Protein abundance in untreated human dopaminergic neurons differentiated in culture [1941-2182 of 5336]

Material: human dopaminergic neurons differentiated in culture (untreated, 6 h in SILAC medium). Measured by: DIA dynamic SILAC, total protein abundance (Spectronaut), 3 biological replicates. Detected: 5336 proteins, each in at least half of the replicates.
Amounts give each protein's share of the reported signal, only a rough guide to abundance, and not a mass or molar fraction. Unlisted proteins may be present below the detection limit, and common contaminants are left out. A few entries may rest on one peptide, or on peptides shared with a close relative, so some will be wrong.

{"Rank": 1941, "Gene": "RCOR3", "Accession": "Q9P2K3", "Abundance (ppm)": 39, "Found in": "3/3"}
{"Rank": 1942, "Gene": "DDX23", "Accession": "Q9BUQ8", "Abundance (ppm)": 39, "Found in": "3/3"}
{"Rank": 1943, "Gene": "LYPLAL1", "Accession": "Q5VWZ2", "Abundance (ppm)": 39, "Found in": "3/3"}
{"Rank": 1944, "Gene": "TIGAR", "Accession": "Q9NQ88", "Abundance (ppm)": 39, "Found in": "3/3"}
{"Rank": 1945, "Gene": "SUPT5H", "Accession": "O00267", "Abundance (ppm)": 39, "Found in": "3/3"}
{"Rank": 1946, "Gene": "COA3", "Accession": "Q9Y2R0", "Abundance (ppm)": 39, "Found in": "3/3"}
{"Rank": 1947, "Gene": "SACM1L", "Accession": "Q9NTJ5", "Abundance (ppm)": 39, "Found in": "3/3"}
{"Rank": 1948, "Gene": "TMLHE", "Accession": "Q9NVH6", "Abundance (ppm)": 39, "Found in": "3/3"}
{"Rank": 1949, "Gene": "SEC23B", "Accession": "Q15437", "Abundance (ppm)": 39, "Found in": "3/3"}
{"Rank": 1950, "Gene": "DCPS", "Accession": "Q96C86", "Abundance (ppm)": 39, "Found in": "3/3"}
{"Rank": 1951, "Gene": "STRBP", "Accession": "Q96SI9", "Abundance (ppm)": 39, "Found in": "3/3"}
{"Rank": 1952, "Gene": "PRPF4", "Accession": "O43172", "Abundance (ppm)": 39, "Found in": "3/3"}
{"Rank": 1953, "Gene": "RAB5A", "Accession": "P20339", "Abundance (ppm)": 39, "Found in": "3/3"}
{"Rank": 1954, "Gene": "SMIM18", "Accession": "P0DKX4", "Abundance (ppm)": 39, "Found in": "3/3"}
{"Rank": 1955, "Gene": "PRXL2B", "Accession": "Q8TBF2", "Abundance (ppm)": 39, "Found in": "3/3"}
{"Rank": 1956, "Gene": "VPS33A", "Accession": "Q96AX1", "Abundance (ppm)": 39, "Found in": "3/3"}
{"Rank": 1957, "Gene": "THTPA", "Accession": "Q9BU02", "Abundance (ppm)": 39, "Found in": "3/3"}
{"Rank": 1958, "Gene": "LZIC", "Accession": "Q8WZA0", "Abundance (ppm)": 39, "Found in": "3/3"}
{"Rank": 1959, "Gene": "DOCK7", "Accession": "Q96N67", "Abundance (ppm)": 39, "Found in": "3/3"}
{"Rank": 1960, "Gene": "HMGA1", "Accession": "P17096", "Abundance (ppm)": 39, "Found in": "3/3"}
{"Rank": 1961, "Gene": "TXNDC12", "Accession": "O95881", "Abundance (ppm)": 39, "Found in": "3/3"}
{"Rank": 1962, "Gene": "RMDN1", "Accession": "Q96DB5", "Abundance (ppm)": 39, "Found in": "3/3"}
{"Rank": 1963, "Gene": "ARHGEF12", "Accession": "Q9NZN5", "Abundance (ppm)": 39, "Found in": "3/3"}
{"Rank": 1964, "Gene": "TBCD", "Accession": "A0A804HJY5", "Abundance (ppm)": 39, "Found in": "3/3"}
{"Rank": 1965, "Gene": "FDFT1", "Accession": "P37268", "Abundance (ppm)": 39, "Found in": "3/3"}
{"Rank": 1966, "Gene": "MPZL1", "Accession": "O95297", "Abundance (ppm)": 39, "Found in": "3/3"}
{"Rank": 1967, "Gene": "BCL2L1", "Accession": "Q07817", "Abundance (ppm)": 39, "Found in": "3/3"}
{"Rank": 1968, "Gene": "MARK3", "Accession": "P27448", "Abundance (ppm)": 39, "Found in": "3/3"}
{"Rank": 1969, "Gene": "TNPO2", "Accession": "O14787", "Abundance (ppm)": 39, "Found in": "3/3"}
{"Rank": 1970, "Gene": "PLPPR3", "Accession": "Q6T4P5", "Abundance (ppm)": 39, "Found in": "3/3"}
{"Rank": 1971, "Gene": "ARIH1", "Accession": "Q9Y4X5", "Abundance (ppm)": 38, "Found in": "3/3"}
{"Rank": 1972, "Gene": "CLVS2", "Accession": "Q5SYC1", "Abundance (ppm)": 38, "Found in": "3/3"}
{"Rank": 1973, "Gene": "WBP11", "Accession": "Q9Y2W2", "Abundance (ppm)": 38, "Found in": "3/3"}
{"Rank": 1974, "Gene": "ASRGL1", "Accession": "Q7L266", "Abundance (ppm)": 38, "Found in": "3/3"}
{"Rank": 1975, "Gene": "AGPAT1", "Accession": "Q99943", "Abundance (ppm)": 38, "Found in": "3/3"}
{"Rank": 1976, "Gene": "HMGN1", "Accession": "P05114", "Abundance (ppm)": 38, "Found in": "3/3"}
{"Rank": 1977, "Gene": "KPNA2", "Accession": "A0A7I2V351", "Abundance (ppm)": 38, "Found in": "3/3"}
{"Rank": 1978, "Gene": "NQO2", "Accession": "P16083", "Abundance (ppm)": 38, "Found in": "3/3"}
{"Rank": 1979, "Gene": "GLG1", "Accession": "Q92896", "Abundance (ppm)": 38, "Found in": "3/3"}
{"Rank": 1980, "Gene": "GALE", "Accession": "Q14376", "Abundance (ppm)": 38, "Found in": "3/3"}
{"Rank": 1981, "Gene": "GPD1L", "Accession": "Q8N335", "Abundance (ppm)": 38, "Found in": "3/3"}
{"Rank": 1982, "Gene": "DCUN1D1", "Accession": "Q96GG9", "Abundance (ppm)": 38, "Found in": "3/3"}
{"Rank": 1983, "Gene": "WNK2", "Accession": "Q9Y3S1", "Abundance (ppm)": 38, "Found in": "3/3"}
{"Rank": 1984, "Gene": "AMER2", "Accession": "Q8N7J2", "Abundance (ppm)": 38, "Found in": "3/3"}
{"Rank": 1985, "Gene": "MEX3A", "Accession": "A1L020", "Abundance (ppm)": 38, "Found in": "3/3"}
{"Rank": 1986, "Gene": "AP3D1", "Accession": "O14617", "Abundance (ppm)": 38, "Found in": "3/3"}
{"Rank": 1987, "Gene": "SCAF4", "Accession": "O95104", "Abundance (ppm)": 38, "Found in": "3/3"}
{"Rank": 1988, "Gene": "ARMCX3", "Accession": "Q9UH62", "Abundance (ppm)": 38, "Found in": "3/3"}
{"Rank": 1989, "Gene": "SHROOM2", "Accession": "Q13796", "Abundance (ppm)": 38, "Found in": "3/3"}
{"Rank": 1990, "Gene": "PPM1F", "Accession": "P49593", "Abundance (ppm)": 38, "Found in": "3/3"}
{"Rank": 1991, "Gene": "CRTC1", "Accession": "Q6UUV9", "Abundance (ppm)": 38, "Found in": "3/3"}
{"Rank": 1992, "Gene": "TBC1D13", "Accession": "Q9NVG8", "Abundance (ppm)": 38, "Found in": "3/3"}
{"Rank": 1993, "Gene": "HIBADH", "Accession": "P31937", "Abundance (ppm)": 38, "Found in": "3/3"}
{"Rank": 1994, "Gene": "TUBG1", "Accession": "P23258", "Abundance (ppm)": 38, "Found in": "3/3"}
{"Rank": 1995, "Gene": "MPST", "Accession": "P25325", "Abundance (ppm)": 38, "Found in": "3/3"}
{"Rank": 1996, "Gene": "IK", "Accession": "Q13123", "Abundance (ppm)": 38, "Found in": "3/3"}
{"Rank": 1997, "Gene": "GLYR1", "Accession": "Q49A26", "Abundance (ppm)": 38, "Found in": "3/3"}
{"Rank": 1998, "Gene": "CSNK2A2", "Accession": "P19784", "Abundance (ppm)": 38, "Found in": "3/3"}
{"Rank": 1999, "Gene": "SCRIB", "Accession": "Q14160", "Abundance (ppm)": 38, "Found in": "3/3"}
{"Rank": 2000, "Gene": "PMM2", "Accession": "O15305", "Abundance (ppm)": 38, "Found in": "3/3"}
{"Rank": 2001, "Gene": "ARMC6", "Accession": "Q6NXE6", "Abundance (ppm)": 38, "Found in": "3/3"}
{"Rank": 2002, "Gene": "SNX27", "Accession": "Q96L92", "Abundance (ppm)": 38, "Found in": "3/3"}
{"Rank": 2003, "Gene": "MEST", "Accession": "Q5EB52", "Abundance (ppm)": 38, "Found in": "3/3"}
{"Rank": 2004, "Gene": "MMAB", "Accession": "Q96EY8", "Abundance (ppm)": 38, "Found in": "3/3"}
{"Rank": 2005, "Gene": "ACBD3", "Accession": "Q9H3P7", "Abundance (ppm)": 38, "Found in": "3/3"}
{"Rank": 2006, "Gene": "CDC42EP4", "Accession": "Q9H3Q1", "Abundance (ppm)": 38, "Found in": "3/3"}
{"Rank": 2007, "Gene": "PPP1R8", "Accession": "Q12972", "Abundance (ppm)": 38, "Found in": "3/3"}
{"Rank": 2008, "Gene": "TFRC", "Accession": "P02786", "Abundance (ppm)": 37, "Found in": "3/3"}
{"Rank": 2009, "Gene": "POLDIP3", "Accession": "Q9BY77", "Abundance (ppm)": 37, "Found in": "3/3"}
{"Rank": 2010, "Gene": "MRPL23", "Accession": "Q16540", "Abundance (ppm)": 37, "Found in": "3/3"}
{"Rank": 2011, "Gene": "FKBP9", "Accession": "O95302", "Abundance (ppm)": 37, "Found in": "3/3"}
{"Rank": 2012, "Gene": "PLXNA2", "Accession": "O75051", "Abundance (ppm)": 37, "Found in": "3/3"}
{"Rank": 2013, "Gene": "HIBCH", "Accession": "Q6NVY1", "Abundance (ppm)": 37, "Found in": "3/3"}
{"Rank": 2014, "Gene": "TBC1D24", "Accession": "Q9ULP9", "Abundance (ppm)": 37, "Found in": "3/3"}
{"Rank": 2015, "Gene": "ZCCHC3", "Accession": "Q9NUD5", "Abundance (ppm)": 37, "Found in": "3/3"}
{"Rank": 2016, "Gene": "AGO1", "Accession": "Q9UL18", "Abundance (ppm)": 37, "Found in": "3/3"}
{"Rank": 2017, "Gene": "C11orf54", "Accession": "A0A087WT99", "Abundance (ppm)": 37, "Found in": "3/3"}
{"Rank": 2018, "Gene": "GSDME", "Accession": "O60443", "Abundance (ppm)": 37, "Found in": "3/3"}
{"Rank": 2019, "Gene": "APPL1", "Accession": "Q9UKG1", "Abundance (ppm)": 37, "Found in": "3/3"}
{"Rank": 2020, "Gene": "RAD21", "Accession": "O60216", "Abundance (ppm)": 37, "Found in": "3/3"}
{"Rank": 2021, "Gene": "POLR2B", "Accession": "P30876", "Abundance (ppm)": 37, "Found in": "3/3"}
{"Rank": 2022, "Gene": "CADM2", "Accession": "Q8N3J6", "Abundance (ppm)": 37, "Found in": "3/3"}
{"Rank": 2023, "Gene": "NUP210", "Accession": "Q8TEM1", "Abundance (ppm)": 37, "Found in": "3/3"}
{"Rank": 2024, "Gene": "PRUNE1", "Accession": "Q86TP1", "Abundance (ppm)": 37, "Found in": "3/3"}
{"Rank": 2025, "Gene": "MRPS10", "Accession": "P82664", "Abundance (ppm)": 37, "Found in": "3/3"}
{"Rank": 2026, "Gene": "RAB2B", "Accession": "Q8WUD1", "Abundance (ppm)": 37, "Found in": "3/3"}
{"Rank": 2027, "Gene": "ARL8B", "Accession": "Q9NVJ2", "Abundance (ppm)": 37, "Found in": "3/3"}
{"Rank": 2028, "Gene": "VTI1B", "Accession": "Q9UEU0", "Abundance (ppm)": 37, "Found in": "3/3"}
{"Rank": 2029, "Gene": "ATAD1", "Accession": "Q8NBU5", "Abundance (ppm)": 37, "Found in": "3/3"}
{"Rank": 2030, "Gene": "NRAS", "Accession": "P01111", "Abundance (ppm)": 37, "Found in": "3/3"}
{"Rank": 2031, "Gene": "KATNAL1", "Accession": "Q9BW62", "Abundance (ppm)": 37, "Found in": "3/3"}
{"Rank": 2032, "Gene": "PTPN23", "Accession": "Q9H3S7", "Abundance (ppm)": 37, "Found in": "3/3"}
{"Rank": 2033, "Gene": "LIPA", "Accession": "P38571", "Abundance (ppm)": 37, "Found in": "3/3"}
{"Rank": 2034, "Gene": "TTC1", "Accession": "Q99614", "Abundance (ppm)": 37, "Found in": "3/3"}
{"Rank": 2035, "Gene": "PCYOX1L", "Accession": "Q8NBM8", "Abundance (ppm)": 37, "Found in": "3/3"}
{"Rank": 2036, "Gene": "AIMP2", "Accession": "Q13155", "Abundance (ppm)": 37, "Found in": "3/3"}
{"Rank": 2037, "Gene": "USP10", "Accession": "Q14694", "Abundance (ppm)": 37, "Found in": "3/3"}
{"Rank": 2038, "Gene": "SYAP1", "Accession": "Q96A49", "Abundance (ppm)": 37, "Found in": "3/3"}
{"Rank": 2039, "Gene": "APOO", "Accession": "Q9BUR5", "Abundance (ppm)": 37, "Found in": "3/3"}
{"Rank": 2040, "Gene": "HM13", "Accession": "Q8TCT9", "Abundance (ppm)": 37, "Found in": "3/3"}
{"Rank": 2041, "Gene": "FAF1", "Accession": "Q9UNN5", "Abundance (ppm)": 36, "Found in": "3/3"}
{"Rank": 2042, "Gene": "TTLL12", "Accession": "Q14166", "Abundance (ppm)": 36, "Found in": "3/3"}
{"Rank": 2043, "Gene": "AP3M2", "Accession": "P53677", "Abundance (ppm)": 36, "Found in": "3/3"}
{"Rank": 2044, "Gene": "FAM114A2", "Accession": "Q9NRY5", "Abundance (ppm)": 36, "Found in": "3/3"}
{"Rank": 2045, "Gene": "STK39", "Accession": "Q9UEW8", "Abundance (ppm)": 36, "Found in": "3/3"}
{"Rank": 2046, "Gene": "ARMC1", "Accession": "Q9NVT9", "Abundance (ppm)": 36, "Found in": "3/3"}
{"Rank": 2047, "Gene": "PARG", "Accession": "Q86W56", "Abundance (ppm)": 36, "Found in": "3/3"}
{"Rank": 2048, "Gene": "ARFGAP1", "Accession": "Q8N6T3", "Abundance (ppm)": 36, "Found in": "3/3"}
{"Rank": 2049, "Gene": "CNOT2", "Accession": "Q9NZN8", "Abundance (ppm)": 36, "Found in": "3/3"}
{"Rank": 2050, "Gene": "TUBAL3", "Accession": "A6NHL2", "Abundance (ppm)": 36, "Found in": "3/3"}
{"Rank": 2051, "Gene": "RAB9A", "Accession": "P51151", "Abundance (ppm)": 36, "Found in": "3/3"}
{"Rank": 2052, "Gene": "DCUN1D5", "Accession": "Q9BTE7", "Abundance (ppm)": 36, "Found in": "3/3"}
{"Rank": 2053, "Gene": "SELENOF", "Accession": "O60613", "Abundance (ppm)": 36, "Found in": "3/3"}
{"Rank": 2054, "Gene": "ABCC10", "Accession": "Q5T3U5", "Abundance (ppm)": 36, "Found in": "2/3"}
{"Rank": 2055, "Gene": "RANBP6", "Accession": "O60518", "Abundance (ppm)": 36, "Found in": "3/3"}
{"Rank": 2056, "Gene": "GMPR2", "Accession": "Q9P2T1", "Abundance (ppm)": 36, "Found in": "3/3"}
{"Rank": 2057, "Gene": "XRN2", "Accession": "Q9H0D6", "Abundance (ppm)": 36, "Found in": "3/3"}
{"Rank": 2058, "Gene": "MRPS28", "Accession": "Q9Y2Q9", "Abundance (ppm)": 36, "Found in": "3/3"}
{"Rank": 2059, "Gene": "GET4", "Accession": "Q7L5D6", "Abundance (ppm)": 36, "Found in": "3/3"}
{"Rank": 2060, "Gene": "WIPI2", "Accession": "Q9Y4P8", "Abundance (ppm)": 36, "Found in": "3/3"}
{"Rank": 2061, "Gene": "NECTIN1", "Accession": "Q15223", "Abundance (ppm)": 36, "Found in": "3/3"}
{"Rank": 2062, "Gene": "TRIM36", "Accession": "Q9NQ86", "Abundance (ppm)": 36, "Found in": "3/3"}
{"Rank": 2063, "Gene": "WRNIP1", "Accession": "Q96S55", "Abundance (ppm)": 36, "Found in": "3/3"}
{"Rank": 2064, "Gene": "NCAM2", "Accession": "O15394", "Abundance (ppm)": 36, "Found in": "3/3"}
{"Rank": 2065, "Gene": "CTNND2", "Accession": "Q9UQB3", "Abundance (ppm)": 36, "Found in": "3/3"}
{"Rank": 2066, "Gene": "MTDH", "Accession": "Q86UE4", "Abundance (ppm)": 36, "Found in": "3/3"}
{"Rank": 2067, "Gene": "ACADSB", "Accession": "P45954", "Abundance (ppm)": 36, "Found in": "3/3"}
{"Rank": 2068, "Gene": "EXOSC4", "Accession": "Q9NPD3", "Abundance (ppm)": 36, "Found in": "3/3"}
{"Rank": 2069, "Gene": "PGP", "Accession": "A6NDG6", "Abundance (ppm)": 36, "Found in": "3/3"}
{"Rank": 2070, "Gene": "ASTN1", "Accession": "O14525", "Abundance (ppm)": 36, "Found in": "3/3"}
{"Rank": 2071, "Gene": "SNRNP27", "Accession": "Q8WVK2", "Abundance (ppm)": 36, "Found in": "3/3"}
{"Rank": 2072, "Gene": "PRKAB1", "Accession": "Q9Y478", "Abundance (ppm)": 36, "Found in": "3/3"}
{"Rank": 2073, "Gene": "GFM1", "Accession": "Q96RP9", "Abundance (ppm)": 36, "Found in": "3/3"}
{"Rank": 2074, "Gene": "RTF1", "Accession": "Q92541", "Abundance (ppm)": 36, "Found in": "3/3"}
{"Rank": 2075, "Gene": "TIMM8A", "Accession": "O60220", "Abundance (ppm)": 36, "Found in": "3/3"}
{"Rank": 2076, "Gene": "SMAP", "Accession": "O00193", "Abundance (ppm)": 36, "Found in": "3/3"}
{"Rank": 2077, "Gene": "NDUFC2", "Accession": "O95298", "Abundance (ppm)": 36, "Found in": "3/3"}
{"Rank": 2078, "Gene": "YTHDF2", "Accession": "Q9Y5A9", "Abundance (ppm)": 36, "Found in": "3/3"}
{"Rank": 2079, "Gene": "NIPSNAP3A", "Accession": "Q9UFN0", "Abundance (ppm)": 36, "Found in": "3/3"}
{"Rank": 2080, "Gene": "BRSK2", "Accession": "Q8IWQ3", "Abundance (ppm)": 36, "Found in": "3/3"}
{"Rank": 2081, "Gene": "BAZ1B", "Accession": "Q9UIG0", "Abundance (ppm)": 36, "Found in": "2/3"}
{"Rank": 2082, "Gene": "PNP", "Accession": "P00491", "Abundance (ppm)": 36, "Found in": "3/3"}
{"Rank": 2083, "Gene": "ILKAP", "Accession": "Q9H0C8", "Abundance (ppm)": 35, "Found in": "3/3"}
{"Rank": 2084, "Gene": "EMC2", "Accession": "Q15006", "Abundance (ppm)": 35, "Found in": "3/3"}
{"Rank": 2085, "Gene": "DCTN6", "Accession": "O00399", "Abundance (ppm)": 35, "Found in": "3/3"}
{"Rank": 2086, "Gene": "ERC1", "Accession": "Q8IUD2", "Abundance (ppm)": 35, "Found in": "3/3"}
{"Rank": 2087, "Gene": "KIF1A", "Accession": "Q12756", "Abundance (ppm)": 35, "Found in": "3/3"}
{"Rank": 2088, "Gene": "MSH6", "Accession": "P52701", "Abundance (ppm)": 35, "Found in": "3/3"}
{"Rank": 2089, "Gene": "NRXN3", "Accession": "A0A0A0MR89", "Abundance (ppm)": 35, "Found in": "3/3"}
{"Rank": 2090, "Gene": "NUP35", "Accession": "Q8NFH5", "Abundance (ppm)": 35, "Found in": "3/3"}
{"Rank": 2091, "Gene": "UFL1", "Accession": "O94874", "Abundance (ppm)": 35, "Found in": "3/3"}
{"Rank": 2092, "Gene": "NUP155", "Accession": "O75694", "Abundance (ppm)": 35, "Found in": "3/3"}
{"Rank": 2093, "Gene": "PPIG", "Accession": "Q13427", "Abundance (ppm)": 35, "Found in": "3/3"}
{"Rank": 2094, "Gene": "WASF1", "Accession": "Q92558", "Abundance (ppm)": 35, "Found in": "3/3"}
{"Rank": 2095, "Gene": "MYO6", "Accession": "A0A0A0MRM8", "Abundance (ppm)": 35, "Found in": "3/3"}
{"Rank": 2096, "Gene": "CAMSAP2", "Accession": "Q08AD1", "Abundance (ppm)": 35, "Found in": "3/3"}
{"Rank": 2097, "Gene": "TRMT112", "Accession": "Q9UI30", "Abundance (ppm)": 35, "Found in": "3/3"}
{"Rank": 2098, "Gene": "RPS10", "Accession": "P46783", "Abundance (ppm)": 35, "Found in": "3/3"}
{"Rank": 2099, "Gene": "SIRT2", "Accession": "Q8IXJ6", "Abundance (ppm)": 35, "Found in": "3/3"}
{"Rank": 2100, "Gene": "SRGAP2", "Accession": "O75044", "Abundance (ppm)": 35, "Found in": "3/3"}
{"Rank": 2101, "Gene": "NOL4L", "Accession": "A0A087X0N3", "Abundance (ppm)": 35, "Found in": "3/3"}
{"Rank": 2102, "Gene": "LAMTOR5", "Accession": "O43504", "Abundance (ppm)": 35, "Found in": "3/3"}
{"Rank": 2103, "Gene": "MAP2K4", "Accession": "P45985", "Abundance (ppm)": 35, "Found in": "3/3"}
{"Rank": 2104, "Gene": "EXOC3", "Accession": "O60645", "Abundance (ppm)": 35, "Found in": "3/3"}
{"Rank": 2105, "Gene": "C11orf68", "Accession": "Q9H3H3", "Abundance (ppm)": 35, "Found in": "3/3"}
{"Rank": 2106, "Gene": "ACOX1", "Accession": "Q15067", "Abundance (ppm)": 35, "Found in": "3/3"}
{"Rank": 2107, "Gene": "RMDN3", "Accession": "Q96TC7", "Abundance (ppm)": 35, "Found in": "3/3"}
{"Rank": 2108, "Gene": "KAT5", "Accession": "Q92993", "Abundance (ppm)": 34, "Found in": "3/3"}
{"Rank": 2109, "Gene": "LEMD2", "Accession": "Q8NC56", "Abundance (ppm)": 34, "Found in": "3/3"}
{"Rank": 2110, "Gene": "UBE3A", "Accession": "Q05086", "Abundance (ppm)": 34, "Found in": "3/3"}
{"Rank": 2111, "Gene": "ADGRL3", "Accession": "A0A804HKL8", "Abundance (ppm)": 34, "Found in": "3/3"}
{"Rank": 2112, "Gene": "PTPRD", "Accession": "P23468", "Abundance (ppm)": 34, "Found in": "3/3"}
{"Rank": 2113, "Gene": "BLOC1S1", "Accession": "P78537", "Abundance (ppm)": 34, "Found in": "3/3"}
{"Rank": 2114, "Gene": "HSPB1", "Accession": "P04792", "Abundance (ppm)": 34, "Found in": "3/3"}
{"Rank": 2115, "Gene": "EDC3", "Accession": "Q96F86", "Abundance (ppm)": 34, "Found in": "3/3"}
{"Rank": 2116, "Gene": "UQCC2", "Accession": "Q9BRT2", "Abundance (ppm)": 34, "Found in": "3/3"}
{"Rank": 2117, "Gene": "GCDH", "Accession": "Q92947", "Abundance (ppm)": 34, "Found in": "3/3"}
{"Rank": 2118, "Gene": "ZMAT2", "Accession": "Q96NC0", "Abundance (ppm)": 34, "Found in": "3/3"}
{"Rank": 2119, "Gene": "FUCA1", "Accession": "P04066", "Abundance (ppm)": 34, "Found in": "3/3"}
{"Rank": 2120, "Gene": "GTF2F1", "Accession": "P35269", "Abundance (ppm)": 34, "Found in": "3/3"}
{"Rank": 2121, "Gene": "NOMO1", "Accession": "Q15155", "Abundance (ppm)": 34, "Found in": "3/3"}
{"Rank": 2122, "Gene": "FKBP5", "Accession": "Q13451", "Abundance (ppm)": 34, "Found in": "3/3"}
{"Rank": 2123, "Gene": "DUSP3", "Accession": "P51452", "Abundance (ppm)": 34, "Found in": "3/3"}
{"Rank": 2124, "Gene": "LMTK3", "Accession": "Q96Q04", "Abundance (ppm)": 34, "Found in": "3/3"}
{"Rank": 2125, "Gene": "FAM50A", "Accession": "Q14320", "Abundance (ppm)": 34, "Found in": "3/3"}
{"Rank": 2126, "Gene": "GLRX5", "Accession": "Q86SX6", "Abundance (ppm)": 34, "Found in": "3/3"}
{"Rank": 2127, "Gene": "SMAP1", "Accession": "Q8IYB5", "Abundance (ppm)": 34, "Found in": "3/3"}
{"Rank": 2128, "Gene": "EXOC7", "Accession": "Q9UPT5", "Abundance (ppm)": 34, "Found in": "3/3"}
{"Rank": 2129, "Gene": "FLOT1", "Accession": "O75955", "Abundance (ppm)": 34, "Found in": "3/3"}
{"Rank": 2130, "Gene": "CTSA", "Accession": "P10619", "Abundance (ppm)": 34, "Found in": "3/3"}
{"Rank": 2131, "Gene": "TNKS1BP1", "Accession": "Q9C0C2", "Abundance (ppm)": 34, "Found in": "3/3"}
{"Rank": 2132, "Gene": "COX7A2L", "Accession": "O14548", "Abundance (ppm)": 34, "Found in": "3/3"}
{"Rank": 2133, "Gene": "MRPL24", "Accession": "Q96A35", "Abundance (ppm)": 34, "Found in": "3/3"}
{"Rank": 2134, "Gene": "NUDCD2", "Accession": "Q8WVJ2", "Abundance (ppm)": 34, "Found in": "3/3"}
{"Rank": 2135, "Gene": "PIN4", "Accession": "Q9Y237", "Abundance (ppm)": 34, "Found in": "3/3"}
{"Rank": 2136, "Gene": "POU2F1", "Accession": "P14859", "Abundance (ppm)": 34, "Found in": "3/3"}
{"Rank": 2137, "Gene": "UBL4A", "Accession": "P11441", "Abundance (ppm)": 34, "Found in": "3/3"}
{"Rank": 2138, "Gene": "NFKB1", "Accession": "P19838", "Abundance (ppm)": 34, "Found in": "3/3"}
{"Rank": 2139, "Gene": "ACTR1B", "Accession": "P42025", "Abundance (ppm)": 34, "Found in": "3/3"}
{"Rank": 2140, "Gene": "NFU1", "Accession": "Q9UMS0", "Abundance (ppm)": 34, "Found in": "3/3"}
{"Rank": 2141, "Gene": "GTF3C4", "Accession": "Q9UKN8", "Abundance (ppm)": 33, "Found in": "3/3"}
{"Rank": 2142, "Gene": "CAD", "Accession": "P27708", "Abundance (ppm)": 33, "Found in": "3/3"}
{"Rank": 2143, "Gene": "C12orf57", "Accession": "Q99622", "Abundance (ppm)": 33, "Found in": "3/3"}
{"Rank": 2144, "Gene": "SUMF2", "Accession": "Q8NBJ7", "Abundance (ppm)": 33, "Found in": "3/3"}
{"Rank": 2145, "Gene": "PLA2G15", "Accession": "Q8NCC3", "Abundance (ppm)": 33, "Found in": "3/3"}
{"Rank": 2146, "Gene": "SRSF12", "Accession": "Q8WXF0", "Abundance (ppm)": 33, "Found in": "3/3"}
{"Rank": 2147, "Gene": "MTFR1L", "Accession": "Q9H019", "Abundance (ppm)": 33, "Found in": "3/3"}
{"Rank": 2148, "Gene": "OXA1L", "Accession": "Q15070", "Abundance (ppm)": 33, "Found in": "3/3"}
{"Rank": 2149, "Gene": "CD63", "Accession": "P08962", "Abundance (ppm)": 33, "Found in": "3/3"}
{"Rank": 2150, "Gene": "IDH3G", "Accession": "P51553", "Abundance (ppm)": 33, "Found in": "3/3"}
{"Rank": 2151, "Gene": "NIT2", "Accession": "Q9NQR4", "Abundance (ppm)": 33, "Found in": "3/3"}
{"Rank": 2152, "Gene": "CMC1", "Accession": "Q7Z7K0", "Abundance (ppm)": 33, "Found in": "3/3"}
{"Rank": 2153, "Gene": "GTF2A1", "Accession": "P52655", "Abundance (ppm)": 33, "Found in": "3/3"}
{"Rank": 2154, "Gene": "RRAS2", "Accession": "P62070", "Abundance (ppm)": 33, "Found in": "3/3"}
{"Rank": 2155, "Gene": "DUSP12", "Accession": "Q9UNI6", "Abundance (ppm)": 33, "Found in": "3/3"}
{"Rank": 2156, "Gene": "CSNK1E", "Accession": "P49674", "Abundance (ppm)": 33, "Found in": "3/3"}
{"Rank": 2157, "Gene": "BPGM", "Accession": "P07738", "Abundance (ppm)": 33, "Found in": "3/3"}
{"Rank": 2158, "Gene": "MRPL46", "Accession": "Q9H2W6", "Abundance (ppm)": 33, "Found in": "3/3"}
{"Rank": 2159, "Gene": "MRPL50", "Accession": "Q8N5N7", "Abundance (ppm)": 33, "Found in": "3/3"}
{"Rank": 2160, "Gene": "CIAO1", "Accession": "O76071", "Abundance (ppm)": 33, "Found in": "3/3"}
{"Rank": 2161, "Gene": "CACNA2D2", "Accession": "Q9NY47", "Abundance (ppm)": 33, "Found in": "3/3"}
{"Rank": 2162, "Gene": "MIX23", "Accession": "Q4VC31", "Abundance (ppm)": 33, "Found in": "3/3"}
{"Rank": 2163, "Gene": "DDX39A", "Accession": "O00148", "Abundance (ppm)": 33, "Found in": "3/3"}
{"Rank": 2164, "Gene": "ANXA7", "Accession": "P20073", "Abundance (ppm)": 33, "Found in": "3/3"}
{"Rank": 2165, "Gene": "ANK3", "Accession": "Q12955", "Abundance (ppm)": 33, "Found in": "3/3"}
{"Rank": 2166, "Gene": "SYNRG", "Accession": "Q9UMZ2", "Abundance (ppm)": 33, "Found in": "3/3"}
{"Rank": 2167, "Gene": "PPIL4", "Accession": "Q8WUA2", "Abundance (ppm)": 33, "Found in": "3/3"}
{"Rank": 2168, "Gene": "MRPL45", "Accession": "Q9BRJ2", "Abundance (ppm)": 33, "Found in": "3/3"}
{"Rank": 2169, "Gene": "GTF2F2", "Accession": "P13984", "Abundance (ppm)": 33, "Found in": "3/3"}
{"Rank": 2170, "Gene": "NUP133", "Accession": "Q8WUM0", "Abundance (ppm)": 33, "Found in": "3/3"}
{"Rank": 2171, "Gene": "ELMOD2", "Accession": "Q8IZ81", "Abundance (ppm)": 33, "Found in": "3/3"}
{"Rank": 2172, "Gene": "GSPT2", "Accession": "Q8IYD1", "Abundance (ppm)": 33, "Found in": "3/3"}
{"Rank": 2173, "Gene": "NCK1", "Accession": "P16333", "Abundance (ppm)": 33, "Found in": "3/3"}
{"Rank": 2174, "Gene": "HEXIM2", "Accession": "Q96MH2", "Abundance (ppm)": 33, "Found in": "3/3"}
{"Rank": 2175, "Gene": "EIF2B3", "Accession": "Q9NR50", "Abundance (ppm)": 33, "Found in": "3/3"}
{"Rank": 2176, "Gene": "SEC16A", "Accession": "O15027", "Abundance (ppm)": 33, "Found in": "3/3"}
{"Rank": 2177, "Gene": "NCBP3", "Accession": "Q53F19", "Abundance (ppm)": 33, "Found in": "3/3"}
{"Rank": 2178, "Gene": "INPP5F", "Accession": "Q9Y2H2", "Abundance (ppm)": 33, "Found in": "3/3"}
{"Rank": 2179, "Gene": "BLTP3A", "Accession": "Q6BDS2", "Abundance (ppm)": 33, "Found in": "3/3"}
{"Rank": 2180, "Gene": "MAGI1", "Accession": "A0A087WXD2", "Abundance (ppm)": 33, "Found in": "3/3"}
{"Rank": 2181, "Gene": "SF3B4", "Accession": "Q15427", "Abundance (ppm)": 33, "Found in": "3/3"}
{"Rank": 2182, "Gene": "GIPC1", "Accession": "O14908", "Abundance (ppm)": 33, "Found in": "3/3"}